# Proteome of untreated Streptococcus pneumoniae R6 cells grown in Todd-Hewitt yeast broth (unfractionated TMT experiment) (rows 1–330 of 992)

Wild-type Streptococcus pneumoniae R6 was grown without antibiotic in Todd-Hewitt broth with yeast extract to mid-exponential phase under anaerobic conditions. Cells were sonicated and treated with the detergent Fos-choline 12 to solubilize membrane proteins, and the lysate was cleared by ultracentrifugation. Tryptic peptides were labelled with isobaric tags and analysed by LC-MS/MS on a long column without prior fractionation.

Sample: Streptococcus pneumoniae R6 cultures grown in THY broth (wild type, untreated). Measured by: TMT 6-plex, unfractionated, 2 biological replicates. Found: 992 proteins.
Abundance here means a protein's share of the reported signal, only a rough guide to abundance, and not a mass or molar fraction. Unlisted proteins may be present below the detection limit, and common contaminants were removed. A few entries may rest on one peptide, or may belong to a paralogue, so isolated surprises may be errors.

rank,gene name,protein name,amount (%)
1,tuf,Elongation factor Tu,1.5
2,gapA,Glyceraldehyde-3-phosphate dehydrogenase,1.3
3,eno,Enolase,1.1
4,spxB,Pyruvate oxidase,0.94
5,fusA,Elongation factor G,0.92
6,dnaK,Chaperone protein DnaK,0.9
7,pgk,Phosphoglycerate kinase,0.88
8,pykF,Pyruvate kinase,0.87
9,adhE,Aldehyde-alcohol dehydrogenase,0.85
10,rpsA,Ribosomal protein S1,0.76
11,pepO,Endopeptidase O,0.7
12,tig,Trigger factor,0.69
13,tsf,Elongation factor Ts,0.67
14,fba,"Fructose-1,6-bisphosphate aldolase, class II",0.63
15,rpoC,DNA-directed RNA polymerase subunit beta',0.56
16,amiA,ABC transporter substrate-binding protein-oligopeptide transport,0.55
17,malX,Maltodextrin-binding protein,0.55
18,rpoB,DNA-directed RNA polymerase subunit beta,0.53
19,groEL,Chaperonin GroEL,0.51
20,spr0747,ABC transporter substrate-binding protein PnrA-like domain-containing protein,0.49
21,glmS,Glutamine--fructose-6-phosphate aminotransferase [isomerizing],0.49
22,pepN,Aminopeptidase,0.48
23,nrdD,"Ribonucleotide reductase, class III, anaerobic",0.48
24,pgm,Phosphoglucomutase,0.48
25,rpsB,Small ribosomal subunit protein uS2,0.47
26,ptsI,Phosphoenolpyruvate-protein phosphotransferase,0.47
27,rplA,Large ribosomal subunit protein uL1,0.47
28,malP,"Alpha-1,4 glucan phosphorylase",0.46
29,nrdE,Ribonucleoside-diphosphate reductase,0.44
30,alaS,Alanine--tRNA ligase,0.43
31,prsA,Foldase protein PrsA,0.43
32,gpmA,"2,3-bisphosphoglycerate-dependent phosphoglycerate mutase",0.42
33,ileS,Isoleucine--tRNA ligase,0.42
34,tkt,Transketolase,0.41
35,infB,Translation initiation factor IF-2,0.41
36,aliA,ABC transporter substrate-binding protein-oligopeptide transport,0.4
37,pflB,Formate acetyltransferase,0.39
38,argS,Arginine--tRNA ligase,0.38
39,prtA,Cell wall-associated serine proteinase PrtA,0.38
40,typA,GTP-binding protein TypA/BipA (Tyrosine phosphorylated protein A),0.38
41,ldh,L-lactate dehydrogenase,0.38
42,valS,Valine--tRNA ligase,0.37
43,glyS,Glycine--tRNA ligase beta subunit,0.36
44,SPD_0773,"PTS system, fructose specific IIABC components",0.36
45,leuS,Leucine--tRNA ligase,0.35
46,spr1625,Stress response regulator gls24 homolog,0.35
47,rplC,Large ribosomal subunit protein uL3,0.35
48,secA,Protein translocase subunit SecA,0.35
49,fabF,3-oxoacyl-[acyl-carrier-protein] synthase 2,0.34
50,nox,NADH oxidase,0.34
51,ftsH,ATP-dependent zinc metalloprotease FtsH,0.34
52,rplE,Large ribosomal subunit protein uL5,0.34
53,pgi,Glucose-6-phosphate isomerase,0.33
54,gdhA,Glutamate dehydrogenase,0.33
55,guaA,GMP synthase [glutamine-hydrolyzing],0.33
56,proS,Proline--tRNA ligase,0.33
57,imdH,Inosine-5'-monophosphate dehydrogenase,0.32
58,rplB,Large ribosomal subunit protein uL2,0.32
59,asnA,Aspartate--ammonia ligase,0.31
60,iga,Immunoglobulin A1 protease,0.31
61,glyA,Serine hydroxymethyltransferase,0.31
62,ftsZ,Cell division protein FtsZ,0.31
63,rpsD,Small ribosomal subunit protein uS4,0.31
64,SPD_1865,"Alcohol dehydrogenase, zinc-containing",0.3
65,lysS,Lysine--tRNA ligase,0.3
66,merA,Oxidoreductase (Mercury (II) reductase),0.3
67,SPD_0403,DhaL domain-containing protein,0.3
68,rpoA,DNA-directed RNA polymerase subunit alpha,0.3
69,carB,Carbamoyl phosphate synthase large chain,0.29
70,ppc,Phosphoenolpyruvate carboxylase,0.29
71,mltG,Endolytic murein transglycosylase,0.28
72,pnp,Polyribonucleotide nucleotidyltransferase,0.28
73,pepC,Aminopeptidase C,0.28
74,manL,"Phosphotransferase system, mannose-specific EIIAB",0.28
75,ychF,Ribosome-binding ATPase YchF,0.28
76,trhO,tRNA uridine(34) hydroxylase,0.28
77,rplD,Large ribosomal subunit protein uL4,0.28
78,pepV,Dipeptidase PepV,0.28
79,rplJ,Large ribosomal subunit protein uL10,0.27
80,rplK,Large ribosomal subunit protein uL11,0.27
81,pepB,Group B oligopeptidase,0.27
82,clpE,ATP-dependent Clp protease ATP-binding subunit ClpE,0.27
83,ply,Pneumolysin,0.27
84,spr0931,Extracellular protein,0.27
85,rplL,Large ribosomal subunit protein bL12,0.27
86,gltX,Glutamate--tRNA ligase,0.27
87,ABC-SBP,ABC transporter substrate-binding protein-iron transport,0.27
88,gnd,"6-phosphogluconate dehydrogenase, decarboxylating",0.27
89,hup,DNA-binding protein HU,0.26
90,tpiA,Triosephosphate isomerase,0.26
91,rpsE,Small ribosomal subunit protein uS5,0.26
92,pheT,Phenylalanine--tRNA ligase beta subunit,0.26
93,clpL,ATP-dependent protease ATP-binding subunit,0.26
94,atpD,ATP synthase subunit beta,0.26
95,fabK,Trans-2-enoyl-ACP reductase II,0.26
96,pfkA,ATP-dependent 6-phosphofructokinase,0.25
97,polA,DNA polymerase I,0.25
98,gapN,"Glyceraldehyde-3-phosphate dehydrogenase, NADP-dependent",0.25
99,phtD,Pneumococcal histidine triad protein D,0.25
100,pbpA,Penicillin-binding protein 1A,0.25
101,gatB,Aspartyl/glutamyl-tRNA(Asn/Gln) amidotransferase subunit B,0.25
102,aliB,Oligopeptide-binding protein AliB,0.25
103,atpA,ATP synthase subunit alpha,0.24
104,galE,UDP-glucose 4-epimerase,0.23
105,aspS,Aspartate--tRNA ligase,0.23
106,rplF,Large ribosomal subunit protein uL6,0.23
107,pspA,Pneumococcal surface protein A,0.23
108,rpsH,Small ribosomal subunit protein uS8,0.23
109,dpr,DNA binding protein starved cells-like peroxide resistance protein,0.23
110,adk,Adenylate kinase,0.23
111,cshA,DEAD-box ATP-dependent RNA helicase CshA,0.23
112,gatA,Glutamyl-tRNA(Gln) amidotransferase subunit A,0.22
113,metG,Methionine--tRNA ligase,0.22
114,ABC-NBD,ABC transporter domain-containing protein,0.22
115,purA,Adenylosuccinate synthetase,0.22
116,nusA,Transcription termination/antitermination protein NusA,0.22
117,prfC,Peptide chain release factor 3,0.22
118,sphtra,Serine protease,0.22
119,spr1962,Band 7 domain-containing protein,0.22
120,ligA,DNA ligase,0.22
121,zmpB,Zinc metalloprotease ZmpB,0.22
122,ftsA,Cell division protein FtsA,0.22
123,spr1221,Prephenate dehydratase,0.21
124,rpsM,Small ribosomal subunit protein uS13,0.21
125,rnj,Ribonuclease J,0.21
126,rpsJ,Small ribosomal subunit protein uS10,0.21
127,dexB,"Glucan 1,6-alpha-glucosidase",0.21
128,galU,UTP--glucose-1-phosphate uridylyltransferase,0.21
129,thrC,Threonine synthase,0.21
130,sufB,FeS assembly protein SufB,0.21
131,thrS,Threonine--tRNA ligase,0.2
132,rpsC,Small ribosomal subunit protein uS3,0.2
133,msmK,ABC transporter ATP-binding protein-multiple sugar transport,0.2
134,serS,Serine--tRNA ligase,0.2
135,recA,Protein RecA,0.2
136,glmU,Bifunctional protein GlmU,0.2
137,divIVA,Cell division protein DivIVA,0.2
138,spr0309,UPF0371 protein spr0309,0.2
139,ackA,Acetate kinase,0.19
140,malQ,4-alpha-glucanotransferase,0.19
141,frr,Ribosome-recycling factor,0.19
142,rplV,Large ribosomal subunit protein uL22,0.19
143,spr0652,DegV domain-containing protein spr0652,0.19
144,pcsB,Peptidoglycan hydrolase PcsB,0.19
145,SPD_1619,"Capsular polysaccharide biosynthesis protein, putative",0.19
146,fabM,Trans-2-decenoyl-[acyl-carrier-protein] isomerase,0.19
147,nagB,Glucosamine-6-phosphate deaminase,0.19
148,greA,Transcription elongation factor GreA,0.19
149,rplQ,Large ribosomal subunit protein bL17,0.19
150,tyrS,Tyrosine--tRNA ligase,0.19
151,accC,Biotin carboxylase,0.19
152,tex,Toxin expression-transcriptional accessory protein,0.19
153,glnA,"Glutamine synthetase, type I",0.19
154,murD,UDP-N-acetylmuramoylalanine--D-glutamate ligase,0.18
155,pepS,Aminopeptidase,0.18
156,amiF,ABC transporter ATP-binding protein-oligopeptide transport,0.18
157,ppaC,Probable manganese-dependent inorganic pyrophosphatase,0.18
158,fabG,3-oxoacyl-(Acyl-carrier-protein) reductase,0.18
159,pstB1,Phosphate import ATP-binding protein PstB 1,0.18
160,rplO,Large ribosomal subunit protein uL15,0.18
161,atpF,ATP synthase subunit b,0.18
162,pepQ,Dipeptidase,0.18
163,efp,Elongation factor P,0.18
164,cysS,Cysteine--tRNA ligase,0.18
165,nagA,N-acetylglucosamine-6-phosphate deacetylase,0.18
166,gor,Glutathione oxidoreductase,0.18
167,SPD_0377,Aspartokinase,0.18
168,ABC-NDB,ABC transporter ATP-binding protein-aspartate/glutamate transport,0.18
169,gyrA,DNA gyrase subunit A,0.18
170,treC,"Alpha,alpha-phosphotrehalase",0.18
171,ffh,Signal recognition particle protein,0.17
172,rpsI,Small ribosomal subunit protein uS9,0.17
173,licC,Choline-phosphate cytidylyltransferase,0.17
174,rpoD,RNA polymerase sigma factor SigA,0.17
175,rplI,Large ribosomal subunit protein bL9,0.17
176,hom,Homoserine dehydrogenase,0.17
177,capD,"CapD protein, required for the biosynthesis of type 1 capsular polysaccharide",0.17
178,pyrC,Dihydroorotase,0.17
179,lacD,"Tagatose 1,6-diphosphate aldolase",0.17
180,dnaN,Beta sliding clamp,0.17
181,glcK,Glucose kinase,0.17
182,topA,DNA topoisomerase 1,0.17
183,gyrB,DNA gyrase subunit B,0.17
184,SPD_0151,Lipoprotein,0.17
185,spr1875,LysM domain-containing protein,0.17
186,hsdM,Type I restriction modification enzyme methylase subunit,0.16
187,spr1738,Probable transcriptional regulatory protein spr1738,0.16
188,SPD_0412,"Amino acid ABC transporter, amino acid-binding protein/permease protein",0.16
189,rny,Ribonuclease Y,0.16
190,pulI,Thermostable pullulanase,0.16
191,rpsL,Small ribosomal subunit protein uS12,0.16
192,deoB,Phosphopentomutase,0.16
193,rplN,Large ribosomal subunit protein uL14,0.16
194,fatB,ABC transporter substrate-binding protein-ferric iron transport,0.16
195,ilvC,Ketol-acid reductoisomerase (NADP(+)),0.16
196,rpsQ,Small ribosomal subunit protein uS17,0.16
197,hisS,Histidine--tRNA ligase,0.15
198,pyrG,CTP synthase,0.15
199,glnH,ABC transporter substrate-binding protein-glutamine transport,0.15
200,ezrA,Septation ring formation regulator EzrA,0.15
201,pck,Choline kinase,0.15
202,clpX,ATP-dependent Clp protease ATP-binding subunit ClpX,0.15
203,SPD_0686,"Efflux transporter, RND family protein, MFP subunit",0.15
204,asnS,Asparagine--tRNA ligase,0.15
205,obg,GTPase Obg,0.15
206,prs1,Ribose-phosphate pyrophosphokinase 1,0.15
207,ccpA,Catabolite control protein A,0.15
208,upp,Uracil phosphoribosyltransferase,0.15
209,purB,Adenylosuccinate lyase,0.15
210,prs2,Putative ribose-phosphate pyrophosphokinase 2,0.15
211,spr1277,Nicotinate phosphoribosyltransferase,0.15
212,dnaJ,Chaperone protein DnaJ,0.15
213,lemA,LemA protein,0.15
214,appA,ABC transporter substrate-binding protein-oligopeptide transport,0.15
215,eep,Zinc metalloprotease,0.14
216,fruB,Tagatose-6-phosphate kinase,0.14
217,rpsG,Small ribosomal subunit protein uS7,0.14
218,amiE,"Oligopeptide ABC transporter, ATP-binding protein AmiE",0.14
219,phoU,Phosphate-specific transport system accessory protein PhoU,0.14
220,tgt,Queuine tRNA-ribosyltransferase,0.14
221,SPD_0262,"PTS system, mannose/fructose/sorbose family protein, IID component",0.14
222,spr0554,D-alanyl-D-alanine carboxypeptidase-like core domain-containing protein,0.14
223,pyrDA,Probable dihydroorotate dehydrogenase A (fumarate),0.14
224,hslO,33 kDa chaperonin,0.14
225,spr1994,tRNA-dihydrouridine synthase,0.14
226,rpsK,Small ribosomal subunit protein uS11,0.14
227,mnmE,tRNA modification GTPase MnmE,0.14
228,trpS,Tryptophan--tRNA ligase,0.14
229,pepT,Peptidase T,0.14
230,mutS2,Endonuclease MutS2,0.14
231,yfiA,Ribosome hibernation promoting factor,0.14
232,nrdF,Ribonucleoside-diphosphate reductase subunit beta,0.13
233,parC,DNA topoisomerase 4 subunit A,0.13
234,SPD_1333,3-carboxymuconate cyclase,0.13
235,lytC,"1,4-beta-N-acetylmuramidase, putative",0.13
236,spr1101,"Uncharacterized restriction enzyme, interrupted-C",0.13
237,sodA,Superoxide dismutase,0.13
238,prfA,Peptide chain release factor 1,0.13
239,spr0772,FeS assembly protein SufD,0.13
240,metK,S-adenosylmethionine synthase,0.13
241,acpP,Acyl carrier protein,0.13
242,mnmG,tRNA uridine 5-carboxymethylaminomethyl modification enzyme MnmG,0.13
243,thyA,Thymidylate synthase,0.13
244,ddl,D-alanine--D-alanine ligase,0.13
245,SPD_1765,Endopeptidase La,0.13
246,cshB,DEAD-box ATP-dependent RNA helicase CshB,0.13
247,stkP,Serine/threonine-protein kinase StkP,0.13
248,trxB,Thioredoxin reductase,0.13
249,xth,Exodeoxyribonuclease III,0.13
250,hpt,Hypoxanthine-guanine phosphoribosyltransferase,0.13
251,accD,Acetyl-coenzyme A carboxylase carboxyl transferase subunit beta,0.13
252,aspC,Potential aminotransferase,0.13
253,rluB,Pseudouridine synthase,0.13
254,rpmB,Large ribosomal subunit protein bL28,0.13
255,SPD_0265,"Alcohol dehydrogenase, zinc-containing",0.13
256,rpsF,Small ribosomal subunit protein bS6,0.13
257,bta,Bacterocin transport accessory protein,0.13
258,treP,"Phosphotransferase system, trehalose-specific IIBC component",0.12
259,spr0333,THUMP domain-containing protein,0.12
260,guaC,GMP reductase,0.12
261,spr1626,UPF0337 protein spr1626,0.12
262,pheS,Phenylalanine--tRNA ligase alpha subunit,0.12
263,pepA,Glutamyl aminopeptidase,0.12
264,spr0820,"Dehydrogenase family protein, saccharopine dehydrogenase",0.12
265,rpmD,Large ribosomal subunit protein uL30,0.12
266,murC,UDP-N-acetylmuramate--L-alanine ligase,0.12
267,bgaA,Beta-galactosidase,0.12
268,SPD_1019,Ribosome biogenesis GTPase A,0.12
269,spr1402,NADPH-dependent FMN reductase-like domain-containing protein,0.12
270,lctO,Lactate oxidase,0.12
271,rpsS,Small ribosomal subunit protein uS19,0.12
272,mapZ,Mid-cell-anchored protein Z,0.12
273,SPD_1571,"Oligoendopeptidase F, putative",0.12
274,livJ,ABC transporter substrate-binding protein-branched chain amino acid transport,0.12
275,grpE,Protein GrpE,0.12
276,spr1056,Uncharacterized protein,0.12
277,fabD,Malonyl CoA-acyl carrier protein transacylase,0.12
278,SPD_0249,Luciferase-like domain-containing protein,0.12
279,rplP,Large ribosomal subunit protein uL16,0.12
280,accA,Acetyl-coenzyme A carboxylase carboxyl transferase subunit alpha,0.12
281,fhs,Formate--tetrahydrofolate ligase,0.12
282,ptsG,PTS glucose-specific enzyme IIABC component,0.12
283,rplR,Large ribosomal subunit protein uL18,0.12
284,murT,Lipid II isoglutaminyl synthase (glutamine-hydrolyzing) subunit MurT,0.12
285,spr0058,HTH gntR-type domain-containing protein,0.12
286,pacL,P-type ATPase-calcium transporter,0.12
287,spr1393,peptidylprolyl isomerase,0.12
288,murN,Alanine-adding enzyme MurN,0.11
289,spr0182,Competence-induced protein Ccs4,0.11
290,rpmC,Large ribosomal subunit protein uL29,0.11
291,SPD_1241,Exported hydrophilic protein,0.11
292,tpx_2,Thiol peroxidase,0.11
293,tarI,Ribitol-5-phosphate cytidylyltransferase,0.11
294,rsmA,Ribosomal RNA small subunit methyltransferase A,0.11
295,pmi,Mannose-6-phosphate isomerase,0.11
296,SPD_1320,"Glycerol uptake facilitator protein, putative",0.11
297,SPD_0554,"ABC transporter, ATP-binding protein",0.11
298,glnP,ABC transporter membrane spanning permease-glutamine transport,0.11
299,acoL,Dihydrolipoyl dehydrogenase,0.11
300,SPD_1380,Cell shape-determining protein,0.11
301,adcA,Zinc-binding lipoprotein AdcA,0.11
302,SPD_1024,Lipoate--protein ligase,0.11
303,gpsA,Glycerol-3-phosphate dehydrogenase [NAD(P)+],0.11
304,SPD_1902,"ABC transporter, ATP-binding/permease protein",0.1
305,pepP,Aminopeptidase P,0.1
306,phtA,Pneumococcal histidine triad protein A,0.1
307,spr1694,Phosphoesterase,0.1
308,pgdA,Peptidoglycan GlcNAc deacetylase,0.1
309,pcrA,ATP-dependent DNA helicase,0.1
310,smc,Chromosome partition protein Smc,0.1
311,zwf,Glucose-6-phosphate 1-dehydrogenase,0.1
312,pbpX,Penicillin-binding protein 2X,0.1
313,glmM,Phosphoglucosamine mutase,0.1
314,SPD_1463,"ABC transporter, substrate binding lipoprotein",0.1
315,amiC,Oligopeptide transport system permease protein AmiC,0.1
316,lepA,Elongation factor 4,0.1
317,pbp2a,Penicillin-binding protein 2a,0.1
318,parE,DNA topoisomerase 4 subunit B,0.1
319,SPD_1072,Serine/threonine-protein kinase MRCK beta,0.1
320,pstB,Phosphate import ATP-binding protein PstB,0.1
321,def,Peptide deformylase,0.1
322,der,GTPase Der,0.1
323,prfB,Peptide chain release factor 2,0.1
324,rpsR,Small ribosomal subunit protein bS18,0.099
325,trzA,N-ethylammeline chlorohydrolase,0.098
326,accB,Biotin carboxyl carrier protein of acetyl-CoA carboxylase,0.097
327,codY,Global transcriptional regulator CodY,0.097
328,SPD_1393,Ferredoxin--NADP reductase,0.097
329,mnmA,tRNA-specific 2-thiouridylase MnmA,0.097
330,SPD_1510,Phospho-2-dehydro-3-deoxyheptonate aldolase,0.096

Elongation factor Tu, GAPDH and enolase lead the list, followed by pyruvate oxidase SpxB and other central carbon enzymes. The class III anaerobic ribonucleotide reductase NrdD sits near the top, in keeping with growth under low oxygen, as does NrdE, the large subunit of the class Ib reductase. Oligopeptide-binding lipoproteins AmiA and AliA are also prominent.